Sus scrofa XP_005665953.2 (40S ribosomal protein S10 isoform X1)

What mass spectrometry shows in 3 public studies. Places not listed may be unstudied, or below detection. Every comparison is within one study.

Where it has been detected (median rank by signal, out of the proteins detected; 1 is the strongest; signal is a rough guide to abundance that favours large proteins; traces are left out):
- muscle satellite cells: no. 220 of 2700 (1 study)
- skeletal muscle: no. 650 of 1800 (2 studies, 520 to 770)
- triceps brachii muscle: no. 530 of 950 (1 study)
- skeletal muscle (thigh): no. 810 of 1700 (1 study)
- skeletal muscle (upper arm): no. 870 of 1600 (1 study)